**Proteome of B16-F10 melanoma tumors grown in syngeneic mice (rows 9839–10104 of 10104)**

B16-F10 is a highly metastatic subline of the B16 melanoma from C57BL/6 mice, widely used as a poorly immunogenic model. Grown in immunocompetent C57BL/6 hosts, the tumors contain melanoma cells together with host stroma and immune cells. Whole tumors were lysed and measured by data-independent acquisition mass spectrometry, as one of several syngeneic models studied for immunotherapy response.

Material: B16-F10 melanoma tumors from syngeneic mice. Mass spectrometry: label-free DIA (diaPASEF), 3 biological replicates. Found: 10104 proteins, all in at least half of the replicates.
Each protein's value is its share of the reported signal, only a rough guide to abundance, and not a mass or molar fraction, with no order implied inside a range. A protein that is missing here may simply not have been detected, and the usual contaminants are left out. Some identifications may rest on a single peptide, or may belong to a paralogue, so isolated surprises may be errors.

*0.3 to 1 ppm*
  A2m, Alpha-2-macroglobulin-P
  Aatk, Serine/threonine-protein kinase LMTK1
  Acsm4, Acyl-coenzyme A synthetase ACSM4, mitochondrial
  Acvr1b, Activin receptor type-1B
  Adam2, Disintegrin and metalloproteinase domain-containing protein 2
  Adamts7, A disintegrin and metalloproteinase with thrombospondin motifs 7
  Adprm, Manganese-dependent ADP-ribose/CDP-alcohol diphosphatase
  Ajuba, LIM domain-containing protein ajuba
  Akr1c18, Aldo-keto reductase family 1 member C18
  Art4, Ecto-ADP-ribosyltransferase 4
  Asb13, Ankyrin repeat and SOCS box protein 13
  Asxl1, Polycomb group protein ASXL1
  Atat1, Alpha-tubulin N-acetyltransferase 1
  Atp5mc1, ATP synthase F(0) complex subunit C1, mitochondrial
  B3gnt9, UDP-GlcNAc:betaGal beta-1,3-N-acetylglucosaminyltransferase 9
  Bcorl1, BCL-6 corepressor-like protein 1
  Bdp1, Transcription factor TFIIIB component B'' homolog
  Bicral, BRD4-interacting chromatin-remodeling complex-associated protein-like
  Boc, Brother of CDO
  Bok, Bcl-2-related ovarian killer protein
  Cadm3, Cell adhesion molecule 3
  Casp8ap2, CASP8-associated protein 2
  Cc2d2a, Coiled-coil and C2 domain-containing protein 2A
  Ccdc136, Coiled-coil domain-containing protein 136
  Ccn4, CCN family member 4
  Ccnf, Cyclin-F
  Cdh23, Cadherin-23
  Cer1, Cerberus
  Cfap54, Cilia- and flagella-associated protein 54
  Chmp4c, Charged multivesicular body protein 4c
  Cnksr3, Connector enhancer of kinase suppressor of ras 3
  Col26a1, Collagen alpha-1(XXVI) chain
  Cpeb1, Cytoplasmic polyadenylation element-binding protein 1
  Ctnna3, Catenin alpha-3
  Dchs1, Protocadherin-16
  Disp2, Protein dispatched homolog 2
  Dll4, Delta-like protein 4
  Dusp23, Dual specificity protein phosphatase 23
  Egr2, E3 SUMO-protein ligase EGR2
  Elf4, ETS-related transcription factor Elf-4
  Emp2, Epithelial membrane protein 2
  Epcam, Epithelial cell adhesion molecule
  Epha5, Ephrin type-A receptor 5
  Faap24, Fanconi anemia core complex-associated protein 24
  Fam89a, Protein FAM89A
  Fas, Tumor necrosis factor receptor superfamily member 6
  Fbxo8, F-box only protein 8
  Flywch2, FLYWCH family member 2
  Fosl1, Fos-related antigen 1
  Frzb, Secreted frizzled-related protein 3
  Gipc3, PDZ domain-containing protein GIPC3
  Grk3, G protein-coupled receptor kinase 3
  Gtf3c6, General transcription factor 3C polypeptide 6
  Hacd1, Very-long-chain (3R)-3-hydroxyacyl-CoA dehydratase 1
  Hbp1, HMG box-containing protein 1
  Hdgfl3, Hepatoma-derived growth factor-related protein 3
  Igh-VJ558, Ig heavy chain V region 108A
  Il17b, Interleukin-17B
  Irf1, Interferon regulatory factor 1
  Irs2, Insulin receptor substrate 2
  Jam2, Junctional adhesion molecule B
  Katnip, Katanin-interacting protein
  Kbtbd8, Kelch repeat and BTB domain-containing protein 8
  Kiaa1671, Uncharacterized protein KIAA1671
  Kif1a, Kinesin-like protein KIF1A
  Kmt5b, Histone-lysine N-methyltransferase KMT5B
  Lcor, Ligand-dependent corepressor
  Lcorl, Ligand-dependent nuclear receptor corepressor-like protein
  Ldb3, LIM domain-binding protein 3
  Lef1, Lymphoid enhancer-binding factor 1
  Limk1, LIM domain kinase 1
  Lims2, LIM and senescent cell antigen-like-containing domain protein 2
  Lmo3, LIM domain only protein 3
  Lmod1, Leiomodin-1
  Lysmd1, LysM and putative peptidoglycan-binding domain-containing protein 1
  Macir, Macrophage immunometabolism regulator
  Maml1, Mastermind-like protein 1
  Map6, Microtubule-associated protein 6
  Mdm1, Nuclear protein MDM1
  Mfap4, Microfibril-associated glycoprotein 4
  Mgat4c, Alpha-1,3-mannosyl-glycoprotein 4-beta-N-acetylglucosaminyltransferase C
  Mmgt2, Membrane magnesium transporter 2
  Mob3c, MOB kinase activator 3C
  Morc4, MORC family CW-type zinc finger protein 4
  Myo15a, Unconventional myosin-XV
  Napepld, N-acyl-phosphatidylethanolamine-hydrolyzing phospholipase D
  Nek8, Serine/threonine-protein kinase Nek8
  Nlk, Serine/threonine-protein kinase NLK
  Notch4, Neurogenic locus notch homolog protein 4
  Nr1h3, Oxysterols receptor LXR-alpha
  Nucks1, Nuclear ubiquitous casein and cyclin-dependent kinase substrate 1
  Nudt18, 8-oxo-dGDP phosphatase NUDT18
  P01750, Ig heavy chain V region 102
  P04940, Ig kappa chain V-VI region NQ2-17.4.1
  P2rx6, P2X purinoceptor 6
  Pak3, Serine/threonine-protein kinase PAK 3
  Pid1, PTB-containing, cubilin and LRP1-interacting protein
  Pir, Pirin
  Plekha6, Pleckstrin homology domain-containing family A member 6
  Ppm1m, Protein phosphatase 1M
  Ppp1r3f, Protein phosphatase 1 regulatory subunit 3F
  Prex2, Phosphatidylinositol 3,4,5-trisphosphate-dependent Rac exchanger 2 protein
  Pskh1, Serine/threonine-protein kinase H1
  Pstpip2, Proline-serine-threonine phosphatase-interacting protein 2
  Pxmp2, Peroxisomal membrane protein 2
  Pyurf, Protein preY, mitochondrial
  Q8VCE4, Uncharacterized protein C9orf40 homolog
  Q9CRW3, UPF0538 protein C2orf76 homolog
  Rab15, Ras-related protein Rab-15
  Rassf5, Ras association domain-containing protein 5
  Rassf7, Ras association domain-containing protein 7
  Rbis, Ribosomal biogenesis factor
  Rilp, Rab-interacting lysosomal protein
  Rilpl2, RILP-like protein 2
  Ror2, Tyrosine-protein kinase transmembrane receptor ROR2
  Rpgr, X-linked retinitis pigmentosa GTPase regulator
  Rps6ka6, Ribosomal protein S6 kinase alpha-6
  Rundc1, RUN domain-containing protein 1
  Sbspon, Somatomedin-B and thrombospondin type-1 domain-containing protein
  Scoc, Short coiled-coil protein
  Serinc2, Serine incorporator 2
  Serpini1, Neuroserpin
  Slc16a6, Monocarboxylate transporter 7
  Slc19a3, Thiamine transporter 2
  Slc38a3, Sodium-coupled neutral amino acid transporter 3
  Slc41a2, Solute carrier family 41 member 2
  Slc44a5, Choline transporter-like protein 5
  Slc9c1, Solute carrier family 9 member C1
  Slco1a4, Solute carrier organic anion transporter family member 1A4
  Smim11, Small integral membrane protein 11
  Sned1, Sushi, nidogen and EGF-like domain-containing protein 1
  Snrnp35, U11/U12 small nuclear ribonucleoprotein 35 kDa protein
  Spire2, Protein spire homolog 2
  Spsb4, SPRY domain-containing SOCS box protein 4
  Srpx2, Sushi repeat-containing protein SRPX2
  Srr, Serine racemase
  Stk17b, Serine/threonine-protein kinase 17B
  Stk35, Serine/threonine-protein kinase 35
  Stk40, Serine/threonine-protein kinase 40
  Sync, Syncoilin
  Taf1c, TATA box-binding protein-associated factor RNA polymerase I subunit C
  Tbccd1, TBCC domain-containing protein 1
  Tepsin, AP-4 complex accessory subunit Tepsin
  Tet2, Methylcytosine dioxygenase TET2
  Tlnrd1, Talin rod domain-containing protein 1
  Tmem134, Transmembrane protein 134
  Trmt13, tRNA:m(4)X modification enzyme TRM13 homolog
  Ttll5, Tubulin polyglutamylase TTLL5
  Ube2e2, Ubiquitin-conjugating enzyme E2 E2
  Unc45b, Protein unc-45 homolog B
  Vash1, Tubulinyl-Tyr carboxypeptidase 1
  Vmn1r50, Vomeronasal type-1 receptor 50
  Wdr53, WD repeat-containing protein 53
  Zbtb48, Zinc finger and BTB domain-containing protein 48
  Zbtb5, Zinc finger and BTB domain-containing protein 5
  Zc3h6, Zinc finger CCCH domain-containing protein 6
  Zdhhc9, Palmitoyltransferase ZDHHC9
  Zik1, Zinc finger protein interacting with ribonucleoprotein K
  Zmat1, Zinc finger matrin-type protein 1
  Znf526, Zinc finger protein 526
  Znf710, Zinc finger protein 710

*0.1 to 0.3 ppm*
  Abca12, Glucosylceramide transporter ABCA12
  Aire, Autoimmune regulator
  Arap2, Arf-GAP with Rho-GAP domain, ANK repeat and PH domain-containing protein 2
  Atg16l2, Protein Atg16l2
  Bmp10, Bone morphogenetic protein 10
  Bmper, BMP-binding endothelial regulator protein
  C2cd6, Cation channel sperm-associated targeting subunit tau
  Ccl19, C-C motif chemokine 19
  Cep164, Centrosomal protein of 164 kDa
  Chst15, Carbohydrate sulfotransferase 15
  Clcn2, Chloride channel protein 2
  Cmtm8, CKLF-like MARVEL transmembrane domain-containing protein 8
  Cpeb2, Cytoplasmic polyadenylation element-binding protein 2
  Cracd, Capping protein-inhibiting regulator of actin dynamics
  Dedd, Death effector domain-containing protein
  Dyrk1b, Dual specificity tyrosine-phosphorylation-regulated kinase 1B
  Ecscr, Endothelial cell-specific chemotaxis regulator
  Esm1, Endothelial cell-specific molecule 1
  Flrt2, Leucine-rich repeat transmembrane protein FLRT2
  Folr1, Folate receptor alpha
  Gcna, Germ cell nuclear acidic protein
  Gdap1l1, Ganglioside-induced differentiation-associated protein 1-like 1
  Gpr35, G-protein coupled receptor 35
  Hamp2, Hepcidin-2
  Hlx, H2.0-like homeobox protein
  Homez, Homeobox and leucine zipper protein Homez
  Hoxc10, Homeobox protein Hox-C10
  Hpn, Serine protease hepsin
  Idnk, Probable gluconokinase
  Ikzf2, Zinc finger protein Helios
  Ipmk, Inositol polyphosphate multikinase
  Irak1bp1, Interleukin-1 receptor-associated kinase 1-binding protein 1
  Itga8, Integrin alpha-8
  Katnbl1, KATNB1-like protein 1
  Leng9, Leukocyte receptor cluster member 9
  Lepr, Leptin receptor
  Lypd5, Ly6/PLAUR domain-containing protein 5
  Malrd1, MAM and LDL-receptor class A domain-containing protein 1
  Mapk6, Mitogen-activated protein kinase 6
  Mcm9, DNA helicase MCM9
  Mthfd2l, Bifunctional methylenetetrahydrofolate dehydrogenase/cyclohydrolase 2, mitochondrial
  Nat8f2, N-acetyltransferase family 8 member 2
  Nell2, Protein kinase C-binding protein NELL2
  Neurl2, Neuralized-like protein 2
  Ngfr, Tumor necrosis factor receptor superfamily member 16
  Nlrp4c, NACHT, LRR and PYD domains-containing protein 4C
  Ntn1, Netrin-1
  Obscn, Obscurin
  ODAD3, Outer dynein arm-docking complex subunit 3
  Oip5, Protein Mis18-beta
  P01643, Ig kappa chain V-V region MOPC 173
  P01665, Ig kappa chain V-III region PC 7043
  Pappa, Pappalysin-1
  Plekhn1, Probable pleckstrin homology domain-containing family N member 1
  Plscr2, Phospholipid scramblase 2
  Ptprt, Receptor-type tyrosine-protein phosphatase T
  Rbak, RB-associated KRAB zinc finger protein
  Reep2, Receptor expression-enhancing protein 2
  Rhobtb2/Rhobtb1, Rho-related BTB domain-containing protein 2
  Rnf217, E3 ubiquitin-protein ligase RNF217
  Rpusd1, RNA pseudouridylate synthase domain-containing protein 1
  Slc1a2, Excitatory amino acid transporter 2
  Slc24a4, Sodium/potassium/calcium exchanger 4
  Slc36a2, Proton-coupled amino acid transporter 2
  Slc39a4, Zinc transporter ZIP4
  Slco2b1, Solute carrier organic anion transporter family member 2B1
  Spag1, Sperm-associated antigen 1
  Sprtn, DNA-dependent metalloprotease SPRTN
  Stc2, Stanniocalcin-2
  Taf4b, Transcription initiation factor TFIID subunit 4B
  Tbc1d8, TBC1 domain family member 8
  Tctn3, Tectonic-3
  Tdrd12, Putative ATP-dependent RNA helicase TDRD12
  Tiam2, Rho guanine nucleotide exchange factor TIAM2
  Tlr6, Toll-like receptor 6
  Tspan1, Tetraspanin-1
  Usp26, Ubiquitin carboxyl-terminal hydrolase 26
  Vmn2r26, Vomeronasal type-2 receptor 26
  Xk, Endoplasmic reticulum membrane adapter protein XK
  Zc3h12a, Endoribonuclease ZC3H12A
  Zfp1, Zinc finger protein 1
  Zfp14, Zinc finger protein 14
  Znf423, Zinc finger protein 423
  Znf653, Zinc finger protein 653
  Zscan20, Zinc finger and SCAN domain-containing protein 20

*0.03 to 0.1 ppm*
  Brsk2, Serine/threonine-protein kinase BRSK2
  Ccdc39, Coiled-coil domain-containing protein 39
  Cckar, Cholecystokinin receptor type A
  Ctnnd2, Catenin delta-2
  Cysrt1, Cysteine-rich tail protein 1
  Dpysl5, Dihydropyrimidinase-related protein 5
  Efcab3, EF-hand calcium-binding domain-containing protein 3
  Efna3, Ephrin-A3
  Fam53a, Protein FAM53A
  Fstl5, Follistatin-related protein 5
  Lzts3, Leucine zipper putative tumor suppressor 3
  Mfhas1, Malignant fibrous histiocytoma-amplified sequence 1 homolog
  Ogfrl1, Opioid growth factor receptor-like protein 1
  Q8R3C1, Uncharacterized protein C2orf42 homolog
  Tekt2, Tektin-2
  Utf1, Undifferentiated embryonic cell transcription factor 1
  Znf271, Zinc finger protein 271
  Znf518a, Zinc finger protein 518A

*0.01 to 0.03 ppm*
  Nat1, Arylamine N-acetyltransferase 1
  Nwd1, NACHT domain- and WD repeat-containing protein 1